Xenopus laevis BRISC and BRCA1-A complex member 2 (babam2) [Q6GPL9]

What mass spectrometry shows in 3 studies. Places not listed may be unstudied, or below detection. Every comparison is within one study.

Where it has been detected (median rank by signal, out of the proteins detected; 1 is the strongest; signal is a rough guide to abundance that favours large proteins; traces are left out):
  oocytes  no. 3000 of 5100 (1 study)

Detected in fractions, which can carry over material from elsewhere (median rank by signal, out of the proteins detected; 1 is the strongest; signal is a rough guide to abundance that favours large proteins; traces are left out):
  egg extract, chromatin  no. 240 of 1100 (1 study)

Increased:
  Polk depletion vs mock depletion, on UV-C treated sperm chromatin, in chromatin-bound proteins from sperm chromatin incubated in Xenopus laevis egg extract: 3.4× (n=4)